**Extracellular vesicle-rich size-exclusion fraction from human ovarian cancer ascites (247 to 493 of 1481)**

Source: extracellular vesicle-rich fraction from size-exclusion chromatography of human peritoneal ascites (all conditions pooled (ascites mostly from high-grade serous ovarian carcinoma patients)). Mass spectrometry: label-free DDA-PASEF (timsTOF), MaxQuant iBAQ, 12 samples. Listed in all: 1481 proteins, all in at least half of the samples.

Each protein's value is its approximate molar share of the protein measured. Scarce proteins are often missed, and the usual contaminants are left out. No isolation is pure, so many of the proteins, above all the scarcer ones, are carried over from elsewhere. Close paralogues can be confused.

247. GNG2: 0.029%, found in 11 of 12, usual location: cell membrane
248. CAPZA1: 0.028%, usual location: cytoplasm and cytoskeleton
249. PDIA4: 0.028%, found in 11 of 12, usual location: endoplasmic reticulum and melanosome
250. PGAM1: 0.028%
251. LDHB: 0.028%, usual location: cytoplasm and mitochondrion
252. TSPAN1: 0.028%, found in 11 of 12, usual location: cell membrane and lysosome
253. IGHV3-21: 0.028%, found in 11 of 12, usual location: secreted and cell membrane
254. BANF1: 0.028%, found in 11 of 12, usual location: nucleus and chromosome
255. C8A: 0.028%, usual location: secreted and target cell membrane
256. CKAP4: 0.027%, found in 10 of 12, usual location: endoplasmic reticulum and cell membrane
257. RPN2: 0.027%, found in 10 of 12, usual location: endoplasmic reticulum
258. SURF4: 0.027%, found in 10 of 12, usual location: endoplasmic reticulum and Golgi
259. C8B: 0.027%, usual location: secreted and target cell membrane
260. TMT1A: 0.027%, found in 10 of 12, usual location: lipid droplet and endoplasmic reticulum
261. FCER1G: 0.026%, found in 9 of 12, usual location: cell membrane
262. ATP2B4: 0.026%, usual location: cell membrane and cell projection
263. PRDX1: 0.026%, usual location: cytoplasm and melanosome
264. GPI: 0.026%, usual location: cytoplasm and secreted
265. S100A4: 0.026%, usual location: secreted and nucleus
266. PRKCSH: 0.026%, found in 10 of 12, usual location: endoplasmic reticulum
267. TMED2: 0.026%, found in 9 of 12, usual location: cytoplasmic vesicle membrane and cytoplasmic vesicle
268. RPN1: 0.025%, found in 11 of 12, usual location: endoplasmic reticulum and melanosome
269. VAMP3: 0.025%, usual location: early endosome membrane and recycling endosome membrane
270. CAV1: 0.025%, found in 11 of 12, usual location: Golgi and cell membrane
271. MARCKSL1: 0.025%, found in 10 of 12, usual location: cytoplasm and cytoskeleton
272. IQGAP1: 0.025%, usual location: cell membrane and nucleus
273. KRT18: 0.025%, found in 11 of 12, usual location: nucleus and cytoplasm
274. POSTN: 0.024%, usual location: Golgi and secreted
275. CFB: 0.024%, usual location: secreted and cell surface
276. GNAI3: 0.024%, usual location: cytoplasm and cell membrane
277. FLNA: 0.024%, usual location: cytoplasm and cell cortex
278. RPS18: 0.024%, found in 11 of 12, usual location: cytoplasm
279. LAMC1: 0.024%, usual location: secreted and extracellular space
280. CAMP: 0.024%, usual location: secreted and vesicle
281. ARF4: 0.023%, usual location: Golgi and membrane
282. NME2/NME2P1: 0.023%, usual location: cytoplasm and cell projection
283. PPP1CB: 0.023%, usual location: cytoplasm and nucleus
284. LRRN4: 0.023%, found in 11 of 12, usual location: membrane
285. SEC61G: 0.023%, found in 8 of 12, usual location: endoplasmic reticulum
286. FCN3: 0.022%, found in 11 of 12, usual location: secreted
287. MYH10: 0.022%, usual location: cell projection and lamellipodium
288. COL6A1: 0.022%, usual location: secreted and extracellular space
289. CD44: 0.022%, usual location: cell membrane and cell projection
290. CYBB: 0.022%, usual location: cell membrane
291. ARHGDIA: 0.022%, usual location: cytoplasm
292. FLOT1: 0.021%, usual location: cell membrane and endosome
293. IGKV1-5: 0.021%, found in 11 of 12, usual location: secreted and cell membrane
294. RHOG: 0.021%, usual location: cell membrane
295. ATP5F1B: 0.021%, usual location: mitochondrion
296. GLIPR2: 0.021%, usual location: Golgi
297. H3C1/H3-4/H3-5: 0.021%, found in 11 of 12, usual location: nucleus and chromosome
298. CYB5R3: 0.021%, found in 11 of 12, usual location: endoplasmic reticulum and mitochondrion
299. BCAP31: 0.021%, found in 11 of 12, usual location: endoplasmic reticulum
300. SLC16A1: 0.021%, usual location: cell membrane and basolateral cell membrane
301. PDIA6: 0.021%, found in 11 of 12, usual location: endoplasmic reticulum and cell membrane
302. CAP1: 0.021%, usual location: cell membrane
303. C5: 0.021%, usual location: secreted and target cell membrane
304. ANK1: 0.02%, found in 11 of 12, usual location: cytoplasm and cytoskeleton
305. AGT: 0.02%, usual location: secreted
306. GYPC/CNTNAP2: 0.02%, found in 8 of 12, usual location: cell membrane
307. PHGDH: 0.02%
308. DPP4: 0.02%, usual location: secreted and cell membrane
309. ARF6: 0.02%, usual location: cytoplasm and cytosol
310. CAT: 0.02%, found in 10 of 12, usual location: peroxisome
311. RPLP0/RPLP0P6: 0.02%, usual location: nucleus and cytoplasm
312. GPRC5C: 0.02%, usual location: cell membrane and cytoplasmic vesicle membrane
313. MSLN: 0.019%, usual location: cell membrane and Golgi
314. SAA2: 0.019%, found in 10 of 12, usual location: secreted
315. SPTB: 0.019%, found in 11 of 12, usual location: cytoplasm and cytoskeleton
316. RALA: 0.019%, usual location: cell membrane and cleavage furrow
317. CD82: 0.019%, usual location: cell membrane and cytoplasmic vesicle
318. SPTA1: 0.019%, found in 11 of 12, usual location: cytoplasm and cytoskeleton
319. SERPINF1: 0.019%, found in 11 of 12, usual location: secreted and melanosome
320. EIF4A1: 0.019%, usual location: cytoplasm and perinuclear region
321. APCS: 0.019%, found in 11 of 12, usual location: secreted
322. RAB6B: 0.019%, usual location: Golgi and endoplasmic reticulum
323. RPS8: 0.019%, usual location: cytoplasm and membrane
324. RPS4X: 0.019%, usual location: cytoplasm and nucleus
325. ACTR3: 0.018%, usual location: cytoplasm and cytoskeleton
326. CRIP2: 0.018%
327. PGRMC1: 0.018%, found in 9 of 12, usual location: microsome membrane and smooth endoplasmic reticulum membrane
328. RPLP2: 0.018%, found in 11 of 12
329. IGKV3-11/IGKV3D-11: 0.018%, found in 9 of 12, usual location: secreted and cell membrane
330. VAT1: 0.018%, usual location: cytoplasm and mitochondrion
331. IGHV1-3: 0.018%, found in 10 of 12, usual location: secreted and cell membrane
332. EEF2: 0.017%, usual location: cytoplasm and nucleus
333. RPS13: 0.017%, found in 11 of 12, usual location: cytoplasm and nucleus
334. ANXA7: 0.017%
335. PEBP1: 0.017%, found in 9 of 12, usual location: cytoplasm
336. SLC3A2: 0.017%, usual location: apical cell membrane and cell membrane
337. RDX: 0.017%, usual location: cell membrane and cytoplasm
338. RPL23: 0.017%, usual location: cytoplasm
339. SEPTIN2: 0.017%, usual location: cytoplasm and cytoskeleton
340. H3-3A: 0.017%, found in 10 of 12, usual location: nucleus and chromosome
341. ECM1: 0.017%, usual location: secreted and extracellular space
342. EPCAM: 0.017%, found in 9 of 12, usual location: lateral cell membrane and cell junction
343. RPS5: 0.017%, found in 10 of 12, usual location: cytoplasm and nucleus
344. RPL7: 0.017%, usual location: cytoplasm
345. COL6A3: 0.017%, usual location: secreted and extracellular space
346. SLC1A5: 0.017%, usual location: cell membrane and melanosome
347. MUC16: 0.017%, usual location: cell membrane and secreted
348. SSR4: 0.016%, found in 10 of 12, usual location: endoplasmic reticulum
349. SEPTIN7: 0.016%, usual location: cytoplasm and chromosome
350. LMAN1: 0.016%, found in 10 of 12, usual location: endoplasmic reticulum and Golgi
351. RPS20: 0.016%, usual location: cytoplasm
352. IGHV3-9: 0.016%, found in 9 of 12, usual location: secreted and cell membrane
353. CLIC5: 0.016%, usual location: cytoplasm and cytoskeleton
354. PRDX5: 0.016%, usual location: mitochondrion and cytoplasm
355. BLVRB: 0.016%, found in 11 of 12, usual location: cytoplasm
356. RPS3: 0.016%, found in 11 of 12, usual location: cytoplasm and nucleus
357. RAC2: 0.016%, found in 11 of 12, usual location: cytoplasm
358. LTF: 0.015%, found in 11 of 12, usual location: secreted and cytoplasmic granule
359. UBA1: 0.015%, usual location: cytoplasm and mitochondrion
360. CNP: 0.015%, usual location: membrane and melanosome
361. RPS16: 0.015%, usual location: cytoplasm and nucleus
362. ITGB2: 0.015%, usual location: cell membrane and membrane raft
363. RPS26/RPS26P11: 0.015%, usual location: cytoplasm and cytosol
364. C6: 0.015%, usual location: secreted and target cell membrane
365. MYO1C: 0.015%, usual location: cytoplasm and nucleus
366. CTSG: 0.015%, found in 10 of 12, usual location: cell membrane and cytoplasmic granule
367. TYMP: 0.015%
368. RPSA: 0.015%, found in 11 of 12, usual location: cell membrane and cytoplasm
369. SEC22B: 0.015%, found in 11 of 12, usual location: endoplasmic reticulum and Golgi
370. RPL9: 0.015%, found in 10 of 12, usual location: cytoplasm
371. LCN2: 0.015%, found in 10 of 12, usual location: secreted and cytoplasmic granule lumen
372. RPS14: 0.015%, found in 11 of 12, usual location: cytoplasm and nucleus
373. SNAP23: 0.014%, usual location: cell membrane and synapse
374. AHNAK: 0.014%, usual location: nucleus
375. ITGAM: 0.014%, usual location: cell membrane and membrane raft
376. TLN1: 0.014%, usual location: cell projection and ruffle membrane
377. RAP2B: 0.014%, usual location: recycling endosome membrane
378. LAMB1: 0.014%, usual location: secreted and extracellular space
379. LAMA4: 0.014%, usual location: secreted and extracellular space
380. GPRC5B: 0.014%, usual location: cell membrane and cytoplasmic vesicle membrane
381. ALDH1A1: 0.014%, found in 11 of 12, usual location: cytoplasm and cytosol
382. IGLV3-19: 0.014%, found in 7 of 12, usual location: secreted and cell membrane
383. RAB2A: 0.014%, found in 11 of 12, usual location: endoplasmic reticulum and melanosome
384. RPS11: 0.014%, found in 11 of 12, usual location: cytoplasm and nucleus
385. HLA-DPA1: 0.014%, found in 11 of 12, usual location: cell membrane and endoplasmic reticulum
386. XRCC6: 0.014%, found in 11 of 12, usual location: nucleus and chromosome
387. RPS24: 0.014%, found in 10 of 12, usual location: cytoplasm and nucleus
388. ATP1B3: 0.014%, usual location: apical cell membrane and basolateral cell membrane
389. VAMP8: 0.014%, usual location: lysosome and early endosome membrane
390. EHD1: 0.013%, usual location: recycling endosome membrane and early endosome membrane
391. AGRN: 0.013%, usual location: secreted and extracellular space
392. KRAS: 0.013%, usual location: cell membrane and endomembrane system
393. GNAS: 0.013%, usual location: cell membrane and apical cell membrane
394. IGLV1-40: 0.013%, found in 9 of 12, usual location: secreted and cell membrane
395. NID2: 0.013%, usual location: secreted and extracellular space
396. DPYSL2: 0.013%, usual location: cytoplasm and cytosol
397. RER1: 0.013%, found in 11 of 12, usual location: Golgi
398. C7: 0.013%, usual location: secreted and target cell membrane
399. EPB42: 0.013%, found in 10 of 12, usual location: cell membrane and cytoplasm
400. LUM: 0.013%, found in 11 of 12, usual location: secreted and extracellular space
401. IGLL1: 0.013%, found in 8 of 12, usual location: endoplasmic reticulum and secreted
402. H3-7: 0.013%, found in 10 of 12, usual location: nucleus and chromosome
403. RRAS2: 0.013%, found in 11 of 12, usual location: cell membrane and Golgi
404. F13A1: 0.013%, usual location: cytoplasm and secreted
405. HAPLN3: 0.013%, found in 11 of 12, usual location: secreted and extracellular space
406. KCTD12: 0.013%, usual location: presynaptic cell membrane and postsynaptic cell membrane
407. RPL18: 0.012%, found in 11 of 12, usual location: cytoplasm and cytosol
408. H2AX: 0.012%, found in 11 of 12, usual location: nucleus and chromosome
409. PTPRC: 0.012%, usual location: cell membrane and membrane raft
410. SLC16A3: 0.012%, usual location: cell membrane and basolateral cell membrane
411. IGKV1-17: 0.012%, found in 10 of 12, usual location: secreted and cell membrane
412. CYBRD1: 0.012%, found in 10 of 12, usual location: cell membrane and apical cell membrane
413. IGHV3-72: 0.012%, found in 9 of 12, usual location: secreted and cell membrane
414. JUP: 0.012%, usual location: cell junction and adherens junction
415. PSME1: 0.012%
416. HSD17B12: 0.012%, found in 10 of 12, usual location: endoplasmic reticulum
417. IGHV2-5: 0.012%, found in 9 of 12, usual location: secreted and cell membrane
418. CCT2: 0.012%, usual location: cytoplasm
419. PHB1: 0.012%, found in 10 of 12, usual location: mitochondrion and nucleus
420. PDCD6: 0.012%, found in 11 of 12, usual location: endoplasmic reticulum and cytoplasmic vesicle
421. LAMP2: 0.012%, usual location: lysosome and endosome membrane
422. PTGFRN: 0.012%, usual location: endoplasmic reticulum and Golgi
423. TMED7: 0.012%, found in 8 of 12, usual location: endoplasmic reticulum and Golgi
424. ITGB1: 0.012%, usual location: cell membrane and cell projection
425. RNH1: 0.012%, usual location: cytoplasm and nucleus
426. VCP: 0.012%, found in 11 of 12, usual location: cytoplasm and cytosol
427. ATP5F1A: 0.012%, found in 11 of 12, usual location: mitochondrion and cell membrane
428. ERP44: 0.012%, found in 9 of 12, usual location: endoplasmic reticulum
429. DAD1: 0.011%, found in 9 of 12, usual location: endoplasmic reticulum
430. RAB11B: 0.011%, usual location: recycling endosome membrane and cytoplasmic vesicle
431. RRAS: 0.011%, found in 11 of 12, usual location: cell membrane
432. TMBIM1: 0.011%, found in 10 of 12, usual location: membrane and lysosome
433. ATP2A2: 0.011%, found in 10 of 12, usual location: endoplasmic reticulum and sarcoplasmic reticulum membrane
434. CD200: 0.011%, found in 9 of 12, usual location: cell membrane
435. HSPD1: 0.011%, found in 11 of 12, usual location: mitochondrion
436. EIF5A/EIF5AL1: 0.011%, usual location: cytoplasm and nucleus
437. IGKV1-16: 0.011%, found in 8 of 12, usual location: secreted and cell membrane
438. RPLP1: 0.011%, found in 9 of 12
439. CYBA: 0.011%, found in 9 of 12, usual location: cell membrane
440. LMAN2: 0.011%, found in 10 of 12, usual location: endoplasmic reticulum and Golgi
441. CTNNA1: 0.011%, usual location: cytoplasm and cytoskeleton
442. RPL17: 0.011%, found in 10 of 12, usual location: cytoplasm
443. CD99: 0.011%, usual location: membrane
444. FLOT2: 0.011%, usual location: cell membrane and membrane
445. KRT7: 0.011%, found in 11 of 12, usual location: cytoplasm
446. RCN1: 0.011%, usual location: endoplasmic reticulum
447. HSPE1: 0.011%, found in 10 of 12, usual location: mitochondrion
448. IGHV3-49: 0.011%, found in 9 of 12, usual location: secreted and cell membrane
449. DDOST: 0.011%, found in 9 of 12, usual location: endoplasmic reticulum
450. SLC25A6: 0.011%, found in 11 of 12, usual location: mitochondrion and membrane
451. ATP5PD: 0.011%, found in 8 of 12, usual location: mitochondrion
452. SMPDL3B: 0.011%, usual location: secreted and cell membrane
453. NNMT: 0.011%, found in 9 of 12, usual location: cytoplasm
454. APRT: 0.01%, usual location: cytoplasm
455. PRDX4: 0.01%, found in 9 of 12, usual location: cytoplasm and endoplasmic reticulum
456. MASP1: 0.01%, usual location: secreted
457. GNA11: 0.01%, usual location: cell membrane and cytoplasm
458. PDCD6IP: 0.01%, usual location: cytoplasm and cytosol
459. NDRG1: 0.01%, usual location: cytoplasm and cytosol
460. CA1: 0.01%, found in 10 of 12, usual location: cytoplasm
461. MDH1: 0.01%, usual location: cytoplasm and cytosol
462. WARS1: 0.01%, usual location: cytoplasm
463. RPS2: 0.01%, usual location: cytoplasm and nucleus
464. MT-CO2: 0.01%, found in 9 of 12, usual location: mitochondrion
465. PGRMC2: 0.01%, found in 10 of 12, usual location: membrane and nucleus
466. ATP5MK: 0.01%, found in 7 of 12, usual location: mitochondrion
467. TMEM205: 0.01%, found in 8 of 12, usual location: membrane
468. ARPC4: 0.01%, usual location: cytoplasm and cytoskeleton
469. LCP1: 0.01%, usual location: cytoplasm and cytoskeleton
470. CPNE3: 0.01%, found in 11 of 12, usual location: nucleus and cytoplasm
471. ANKRD28: 0.01%, found in 11 of 12, usual location: nucleus and nucleoplasm
472. HNRNPK: 0.01%, usual location: cytoplasm and nucleus
473. BAIAP2: 0.01%, usual location: cytoplasm and membrane
474. CD47: 0.01%, found in 10 of 12, usual location: cell membrane
475. EHD4: 0.01%, found in 11 of 12, usual location: early endosome membrane and recycling endosome membrane
476. TNC: 0.0099%, found in 11 of 12, usual location: secreted and extracellular space
477. RAN: 0.0099%, found in 10 of 12, usual location: nucleus and cytoplasm
478. IGKV2-24/IGKV2D-24: 0.0099%, found in 9 of 12, usual location: secreted and cell membrane
479. CCT4: 0.0099%, usual location: cytoplasm and melanosome
480. YWHAH: 0.0099%, found in 11 of 12
481. APMAP: 0.0098%, usual location: membrane
482. CTNNB1: 0.0098%, usual location: cytoplasm and nucleus
483. CAPG: 0.0098%, usual location: nucleus and cytoplasm
484. ALDOC: 0.0098%, found in 10 of 12
485. MDH2: 0.0097%, found in 9 of 12, usual location: mitochondrion
486. PCYOX1: 0.0097%, usual location: lysosome
487. GLO1: 0.0096%, found in 11 of 12
488. CORO1A: 0.0096%, usual location: cytoplasm and cytoskeleton
489. ARHGDIB: 0.0096%, usual location: cytoplasm and cytosol
490. IGLV8-61: 0.0096%, found in 8 of 12, usual location: secreted and cell membrane
491. VDAC1: 0.0096%, found in 9 of 12, usual location: mitochondrion and cell membrane
492. FSCN1: 0.0096%, usual location: cytoplasm and cytosol
493. IGLV1-47: 0.0096%, found in 9 of 12, usual location: secreted and cell membrane